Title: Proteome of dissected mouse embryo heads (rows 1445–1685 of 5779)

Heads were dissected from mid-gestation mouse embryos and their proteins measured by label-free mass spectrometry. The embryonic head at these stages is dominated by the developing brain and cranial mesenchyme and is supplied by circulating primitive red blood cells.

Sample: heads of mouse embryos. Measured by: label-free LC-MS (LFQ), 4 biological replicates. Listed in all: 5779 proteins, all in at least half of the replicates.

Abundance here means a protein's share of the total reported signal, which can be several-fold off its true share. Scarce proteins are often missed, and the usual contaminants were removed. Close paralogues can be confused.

1445. Haus4, HAUS augmin-like complex subunit 4 | 80 ppm
1446. Ssbp1, Single-stranded DNA-binding protein, mitochondrial | 80 ppm
1447. Erp44, Endoplasmic reticulum resident protein 44 | 79 ppm
1448. Cnpy2, Protein canopy homolog 2 | 79 ppm
1449. Cdc16, Cell division cycle protein 16 homolog | 79 ppm
1450. Twf1, Twinfilin-1 | 79 ppm
1451. Ptpa, Serine/threonine-protein phosphatase 2A activator | 79 ppm
1452. Stt3b, Dolichyl-diphosphooligosaccharide--protein glycosyltransferase subunit STT3B | 79 ppm
1453. Atrx, Transcriptional regulator ATRX | 79 ppm
1454. Gtf2f2, General transcription factor IIF subunit 2 | 79 ppm
1455. Lypla2, Acyl-protein thioesterase 2 | 79 ppm
1456. Rpap3, RNA polymerase II-associated protein 3 | 78 ppm
1457. Kpna1, Importin subunit alpha-5 | 78 ppm
1458. Nol6, Nucleolar protein 6 | 78 ppm
1459. Grwd1, Glutamate-rich WD repeat-containing protein 1 | 78 ppm
1460. Xrcc6, X-ray repair cross-complementing protein 6 | 78 ppm
1461. Kif2a, Kinesin-like protein KIF2A | 78 ppm
1462. Gsr, Glutathione reductase, mitochondrial | 78 ppm
1463. Trmt112, Multifunctional methyltransferase subunit TRM112-like protein | 78 ppm
1464. Kif2c, Kinesin-like protein KIF2C | 78 ppm
1465. Dcaf13, DDB1- and CUL4-associated factor 13 | 78 ppm
1466. Sf3a2, Splicing factor 3A subunit 2 | 77 ppm
1467. Sh3bgrl, Adapter Sh3bgrl | 77 ppm
1468. Des, Desmin | 77 ppm
1469. Ints4, Integrator complex subunit 4 | 77 ppm
1470. Snrpc, U1 small nuclear ribonucleoprotein C | 77 ppm
1471. Cops7a, COP9 signalosome complex subunit 7a | 77 ppm
1472. Map1s, Microtubule-associated protein 1S | 77 ppm
1473. Lama1, Laminin subunit alpha-1 | 77 ppm
1474. Zc3h11a, Zinc finger CCCH domain-containing protein 11A | 77 ppm
1475. Fam50a, Protein FAM50A | 77 ppm
1476. Dtymk, Thymidylate kinase | 77 ppm
1477. Papola, Poly(A) polymerase alpha | 77 ppm
1478. Chd7, Chromodomain-helicase-DNA-binding protein 7 | 77 ppm
1479. Pacsin2, Protein kinase C and casein kinase substrate in neurons protein 2 | 76 ppm
1480. Cox7a2, Cytochrome c oxidase subunit 7A2, mitochondrial | 76 ppm
1481. Fkbp5, Peptidyl-prolyl cis-trans isomerase FKBP5 | 76 ppm
1482. Yme1l1, ATP-dependent zinc metalloprotease YME1L1 | 76 ppm
1483. Strbp, Spermatid perinuclear RNA-binding protein | 76 ppm
1484. Lrpap1, Alpha-2-macroglobulin receptor-associated protein | 76 ppm
1485. Plcg1, 1-phosphatidylinositol 4,5-bisphosphate phosphodiesterase gamma-1 | 76 ppm
1486. Plxnb2, Plexin-B2 | 76 ppm
1487. Nip7, 60S ribosome subunit biogenesis protein NIP7 homolog | 76 ppm
1488. Lrp2, Low-density lipoprotein receptor-related protein 2 | 76 ppm
1489. Ptk2, Focal adhesion kinase 1 | 76 ppm
1490. Copz1, Coatomer subunit zeta-1 | 76 ppm
1491. Chd1, Chromodomain-helicase-DNA-binding protein 1 | 76 ppm
1492. Smarcb1, SWI/SNF-related matrix-associated actin-dependent regulator of chromatin subfamily B member 1 | 76 ppm
1493. Ppp6r3, Serine/threonine-protein phosphatase 6 regulatory subunit 3 | 75 ppm
1494. Trim71, E3 ubiquitin-protein ligase TRIM71 | 75 ppm
1495. Polr2h, DNA-directed RNA polymerases I, II, and III subunit RPABC3 | 75 ppm
1496. Nckap1, Nck-associated protein 1 | 75 ppm
1497. Nae1, NEDD8-activating enzyme E1 regulatory subunit | 75 ppm
1498. Ptms, Ptms protein | 75 ppm
1499. Rbp1, Retinol-binding protein 1 | 75 ppm
1500. Atp5me, ATP synthase F(0) complex subunit e, mitochondrial | 75 ppm
1501. Cdk2, Cyclin-dependent kinase 2 | 75 ppm
1502. Mapk14, Mitogen-activated protein kinase 14 | 75 ppm
1503. Tbc1d15, TBC1 domain family member 15 | 75 ppm
1504. Sdad1, Protein SDA1 homolog | 74 ppm
1505. Ehmt1, [histone H3]-lysine(9) N-methyltransferase | 74 ppm
1506. Cip2a, Protein CIP2A | 74 ppm
1507. Ercc6l, DNA excision repair protein ERCC-6-like | 74 ppm
1508. Rbm26, RNA-binding protein 26 | 74 ppm
1509. Ddx56, Probable ATP-dependent RNA helicase DDX56 | 74 ppm
1510. Znf462, Zinc finger protein 462 | 74 ppm
1511. Snap23, Synaptosomal-associated protein 23 | 74 ppm
1512. Wdr6, tRNA (34-2'-O)-methyltransferase regulator WDR6 | 74 ppm
1513. Tubb3, Tubulin beta-3 chain | 74 ppm
1514. Eif2b3, Translation initiation factor eIF2B subunit gamma | 74 ppm
1515. Rtf1, RNA polymerase-associated protein RTF1 homolog | 73 ppm
1516. Mtdh, Protein LYRIC | 73 ppm
1517. Wdr82, WD repeat-containing protein 82 | 73 ppm
1518. Ap3d1, AP-3 complex subunit delta-1 | 73 ppm
1519. Scfd1, Sec1 family domain-containing protein 1 | 73 ppm
1520. Anapc7, Anaphase-promoting complex subunit 7 | 73 ppm
1521. Zmym4, Zinc finger MYM-type protein 4 | 73 ppm
1522. Lasp1, LIM and SH3 domain protein 1 | 73 ppm
1523. Cstf3, Cleavage stimulation factor subunit 3 | 72 ppm
1524. Atad5, ATPase family AAA domain-containing protein 5 | 72 ppm
1525. Zcchc3, Zinc finger CCHC domain-containing protein 3 | 72 ppm
1526. Pmpcb, Mitochondrial-processing peptidase subunit beta | 72 ppm
1527. Snx3, Sorting nexin-3 | 72 ppm
1528. Ubr2, E3 ubiquitin-protein ligase UBR2 | 72 ppm
1529. Arpp19, cAMP-regulated phosphoprotein 19 | 72 ppm
1530. Lsm2, U6 snRNA-associated Sm-like protein LSm2 | 72 ppm
1531. Elp4, Elongator complex protein 4 | 71 ppm
1532. Srpra, Signal recognition particle receptor subunit alpha | 71 ppm
1533. Csrp1, Cysteine and glycine-rich protein 1 | 71 ppm
1534. Sec23a, Protein transport protein Sec23A | 71 ppm
1535. Tle3 | 71 ppm
1536. Mphosph10, U3 small nucleolar ribonucleoprotein protein MPP10 | 71 ppm
1537. Xpo4, Exportin-4 | 71 ppm
1538. Rrp1, Ribosomal RNA processing protein 1 homolog A | 71 ppm
1539. Nob1, RNA-binding protein NOB1 | 71 ppm
1540. Hspbp1, Hsp70-binding protein 1 | 71 ppm
1541. Mesd, LRP chaperone MESD | 71 ppm
1542. Zw10, Centromere/kinetochore protein zw10 homolog | 71 ppm
1543. Dad1, Dolichyl-diphosphooligosaccharide--protein glycosyltransferase subunit DAD1 | 71 ppm
1544. Arpc3, Actin-related protein 2/3 complex subunit 3 | 70 ppm
1545. Chchd3, MICOS complex subunit Mic19 | 70 ppm
1546. Stag2, Cohesin subunit SA-2 | 70 ppm
1547. Gtf3c1, General transcription factor 3C polypeptide 1 | 70 ppm
1548. Ndufa8, NADH dehydrogenase [ubiquinone] 1 alpha subcomplex subunit 8 | 70 ppm
1549. Clint1, Clathrin interactor 1 | 70 ppm
1550. Pgm3, Phosphoacetylglucosamine mutase | 70 ppm
1551. Oga, Protein O-GlcNAcase | 70 ppm
1552. Wiz, Widely-interspaced zinc finger motifs | 69 ppm
1553. Pcm1, Pericentriolar material 1 protein | 69 ppm
1554. Rrp9, U3 small nucleolar RNA-interacting protein 2 | 69 ppm
1555. Ptpn11, Tyrosine-protein phosphatase non-receptor type 11 | 69 ppm
1556. Atp2b1, Plasma membrane calcium-transporting ATPase 1 | 69 ppm
1557. Sap18, Histone deacetylase complex subunit SAP18 | 69 ppm
1558. Sec13, Protein SEC13 homolog | 69 ppm
1559. Tbcd, Tubulin-specific chaperone D | 69 ppm
1560. Get4, Golgi to ER traffic protein 4 homolog | 69 ppm
1561. Apoe, Apolipoprotein E | 69 ppm
1562. Znf326, DBIRD complex subunit ZNF326 | 69 ppm
1563. Cfl2, Cofilin-2 | 69 ppm
1564. Ints7, Integrator complex subunit 7 | 69 ppm
1565. Sall2, Sal-like protein 2 | 68 ppm
1566. Rsf1, Remodeling and spacing factor 1 | 68 ppm
1567. Ddt, D-dopachrome decarboxylase | 68 ppm
1568. Psme1, Proteasome activator complex subunit 1 | 68 ppm
1569. Fbln1, Fibulin-1 | 68 ppm
1570. Bcap31, B-cell receptor-associated protein 31 | 68 ppm
1571. Llgl1, Lethal(2) giant larvae protein homolog 1 | 68 ppm
1572. Lama5, Laminin subunit alpha-5 | 68 ppm
1573. Tmed7, Transmembrane emp24 domain-containing protein 7 | 68 ppm
1574. Atp5f1d, ATP synthase F(1) complex subunit delta, mitochondrial | 68 ppm
1575. Rbm12b2/Rbm12b1, RNA-binding protein 12B-B | 68 ppm
1576. Psap, Prosaposin | 68 ppm
1577. Polr1c, DNA-directed RNA polymerases I and III subunit RPAC1 | 68 ppm
1578. Gigyf2, GRB10-interacting GYF protein 2 | 68 ppm
1579. Utrn, Utrophin | 68 ppm
1580. Opa1, Dynamin-like GTPase OPA1, mitochondrial | 67 ppm
1581. Copg2, Coatomer subunit gamma-2 | 67 ppm
1582. Anapc5, Anaphase-promoting complex subunit 5 | 67 ppm
1583. Ndufs3, NADH dehydrogenase [ubiquinone] iron-sulfur protein 3, mitochondrial | 67 ppm
1584. Zpr1, Zinc finger protein ZPR1 | 67 ppm
1585. Armc10, Armadillo repeat-containing protein 10 | 67 ppm
1586. Nol10, Nucleolar protein 10 | 67 ppm
1587. Lsm6, U6 snRNA-associated Sm-like protein LSm6 | 67 ppm
1588. Oxsr1, Serine/threonine-protein kinase OSR1 | 67 ppm
1589. Rad21, RAD21 homolog (S. pombe) | 67 ppm
1590. Lig3, DNA ligase 3 | 67 ppm
1591. Slc25a11, Mitochondrial 2-oxoglutarate/malate carrier protein | 67 ppm
1592. P4ha2, Prolyl 4-hydroxylase subunit alpha-2 | 67 ppm
1593. Tomm34, Mitochondrial import receptor subunit TOM34 | 67 ppm
1594. Dnph1, 5-hydroxymethyl-dUMP N-hydrolase | 67 ppm
1595. Nova2, RNA-binding protein Nova-2 | 67 ppm
1596. Acot1, Acyl-coenzyme A thioesterase 1 | 67 ppm
1597. Thoc6, THO complex subunit 6 homolog | 67 ppm
1598. Ddx47, Probable ATP-dependent RNA helicase DDX47 | 67 ppm
1599. Nup43, Nucleoporin Nup43 | 67 ppm
1600. Bpnt1, 3'(2'),5'-bisphosphate nucleotidase 1 | 67 ppm
1601. Gpc1, Glypican-1 | 66 ppm
1602. Palld, Palladin | 66 ppm
1603. Ago2, Protein argonaute-2 | 66 ppm
1604. Stk24, Serine/threonine-protein kinase 24 | 66 ppm
1605. Sms, Spermine synthase | 66 ppm
1606. Prkra, Interferon-inducible double-stranded RNA-dependent protein kinase activator A | 66 ppm
1607. Hgs, Hepatocyte growth factor-regulated tyrosine kinase substrate | 66 ppm
1608. Vps29, Vacuolar protein sorting-associated protein 29 | 66 ppm
1609. Wdr75, WD repeat-containing protein 75 | 66 ppm
1610. Emg1, Ribosomal RNA small subunit methyltransferase NEP1 | 66 ppm
1611. Ppp1r12a, Protein phosphatase 1 regulatory subunit 12A | 66 ppm
1612. Plk1, Serine/threonine-protein kinase PLK1 | 66 ppm
1613. Tcaf1, TRPM8 channel-associated factor 1 | 66 ppm
1614. Usp4, Ubiquitin carboxyl-terminal hydrolase 4 | 66 ppm
1615. Ublcp1, Ubiquitin-like domain-containing CTD phosphatase 1 | 66 ppm
1616. Rnpep, Aminopeptidase B | 66 ppm
1617. Pwp2, Periodic tryptophan protein 2 homolog | 66 ppm
1618. Sod2, Superoxide dismutase [Mn], mitochondrial | 65 ppm
1619. Ptprf, Receptor-type tyrosine-protein phosphatase F | 65 ppm
1620. Rnf114, E3 ubiquitin-protein ligase RNF114 | 65 ppm
1621. Lamp1, Lysosome-associated membrane glycoprotein 1 | 65 ppm
1622. Eny2, Transcription and mRNA export factor ENY2 | 65 ppm
1623. Mpst, 3-mercaptopyruvate sulfurtransferase | 65 ppm
1624. Clip1, CAP-Gly domain-containing linker protein 1 | 65 ppm
1625. Acaa1a/Acaa1b, 3-ketoacyl-CoA thiolase A, peroxisomal | 65 ppm
1626. H3-3a/H3-5, Histone H3.3 | 65 ppm
1627. Prim2, DNA primase large subunit | 65 ppm
1628. Ptpn23, Tyrosine-protein phosphatase non-receptor type 23 | 65 ppm
1629. Eef1e1, Eukaryotic translation elongation factor 1 epsilon-1 | 65 ppm
1630. Tm9sf3, Transmembrane 9 superfamily member 3 | 65 ppm
1631. Aamp, Angio-associated migratory cell protein | 65 ppm
1632. Diaph1, Protein diaphanous homolog 1 | 64 ppm
1633. Fads2, Acyl-CoA 6-desaturase | 64 ppm
1634. Gtf2b, Transcription initiation factor IIB | 64 ppm
1635. Cisd1, CDGSH iron-sulfur domain-containing protein 1 | 64 ppm
1636. Tmed2, Transmembrane emp24 domain-containing protein 2 | 64 ppm
1637. Tmx1, Thioredoxin-related transmembrane protein 1 | 64 ppm
1638. Sf3b6, Splicing factor 3B subunit 6 | 64 ppm
1639. Tagln, Transgelin | 64 ppm
1640. Aarsd1, Alanyl-tRNA editing protein Aarsd1 | 64 ppm
1641. Kif20a, Kinesin-like protein KIF20A | 64 ppm
1642. Krt19, Keratin, type I cytoskeletal 19 | 64 ppm
1643. Rprd1b, Regulation of nuclear pre-mRNA domain-containing protein 1B | 64 ppm
1644. Mcts1, Malignant T-cell-amplified sequence 1 | 64 ppm
1645. Lin7c, Protein lin-7 homolog C | 64 ppm
1646. Pdcd10, Programmed cell death protein 10 | 64 ppm
1647. Rbx1, E3 ubiquitin-protein ligase RBX1 | 64 ppm
1648. Kras, GTPase KRas | 64 ppm
1649. Gldc, Glycine dehydrogenase (decarboxylating), mitochondrial | 64 ppm
1650. Vps26a, Vacuolar protein sorting-associated protein 26A | 64 ppm
1651. Akr7a2, Aflatoxin B1 aldehyde reductase member 2 | 63 ppm
1652. Yap1, Transcriptional coactivator YAP1 | 63 ppm
1653. Lgals1, Galectin-1 | 63 ppm
1654. Trnt1, CCA tRNA nucleotidyltransferase 1, mitochondrial | 63 ppm
1655. Tex10, Testis-expressed protein 10 | 63 ppm
1656. Heatr3, HEAT repeat-containing protein 3 | 63 ppm
1657. Fkbp9, Peptidyl-prolyl cis-trans isomerase FKBP9 | 63 ppm
1658. Btf3l4, Transcription factor BTF3 homolog 4 | 63 ppm
1659. Snx27, Sorting nexin-27 | 63 ppm
1660. Anapc4, Anaphase-promoting complex subunit 4 | 63 ppm
1661. Mlec, Malectin | 63 ppm
1662. Add3, Gamma-adducin | 63 ppm
1663. Dap3, Small ribosomal subunit protein mS29 | 63 ppm
1664. Nup88, Nuclear pore complex protein Nup88 | 63 ppm
1665. Zyx, Zyxin | 63 ppm
1666. Seh1l, Nucleoporin SEH1 | 63 ppm
1667. Tsnax, Translin-associated protein X | 63 ppm
1668. Pogz, Pogo transposable element with ZNF domain | 63 ppm
1669. Cab39, Calcium-binding protein 39 | 63 ppm
1670. Nnt, NAD(P) transhydrogenase, mitochondrial | 62 ppm
1671. Sacm1l, Phosphatidylinositol-3-phosphatase SAC1 | 62 ppm
1672. Isoc1, Isochorismatase domain-containing protein 1 | 62 ppm
1673. Gpx1, Glutathione peroxidase 1 | 62 ppm
1674. Clasp2, CLIP-associating protein 2 | 62 ppm
1675. Apeh, Acylamino-acid-releasing enzyme | 62 ppm
1676. Pmpca, Mitochondrial-processing peptidase subunit alpha | 62 ppm
1677. Cyb5a, Cytochrome b5 | 62 ppm
1678. Mrps16, Small ribosomal subunit protein bS16m | 62 ppm
1679. Nmd3, 60S ribosomal export protein NMD3 | 62 ppm
1680. Tfam, Transcription factor A, mitochondrial | 62 ppm
1681. Ubl4a, Ubiquitin-like protein 4A | 62 ppm
1682. Tubg1/Tubg2, Tubulin gamma-1 chain | 62 ppm
1683. Thoc1, THO complex subunit 1 | 62 ppm
1684. Urod, Uroporphyrinogen decarboxylase | 61 ppm
1685. Lims1, LIM and senescent cell antigen-like-containing domain protein 1 | 61 ppm